## Bordetella pertussis Phenylalanine--tRNA ligase beta subunit (pheT) [Q7VVR5]

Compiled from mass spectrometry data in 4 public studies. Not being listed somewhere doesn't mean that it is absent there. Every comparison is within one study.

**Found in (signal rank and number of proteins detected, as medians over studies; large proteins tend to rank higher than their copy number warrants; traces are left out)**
- cultured cells: #410 of 1500 (3 studies, 340 to 720)

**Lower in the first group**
- Bordetella pertussis Tohama I cultured in Steiner-Scholte medium | hfq deletion vs wild type, both in iron-depleted medium | 15× (n=4)
- Bordetella pertussis Tohama I cultured in Steiner-Scholte medium | iron-depleted vs iron-replete medium, hfq mutant | 19× (n=4)
- Bordetella pertussis Tohama I bacterial cells grown in Stainer-Scholte medium | JN1 rplN 5'-UTR mutant vs wild type | 2× (n=3)